Arabidopsis thaliana HEXO2 (Beta-hexosaminidase 2)

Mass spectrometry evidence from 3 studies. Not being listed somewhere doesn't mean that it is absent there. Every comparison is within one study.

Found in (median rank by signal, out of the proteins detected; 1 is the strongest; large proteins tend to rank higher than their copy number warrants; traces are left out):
- whole plant — no. 2500 of 10000 (1 study)
- seed — no. 5200 of 7800 (1 study)

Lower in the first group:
- imbibed (48 h) vs after-ripened seeds, monosomal fraction, in seeds of Arabidopsis thaliana accession Cvi-0: 2.2× (n=3)
- Cvi-0 vs Col-0, imbibed seeds, monosomal fraction, in seeds of Arabidopsis thaliana accession Cvi-0 vs seeds of Arabidopsis thaliana accession Col-0: 2.7× (n=3)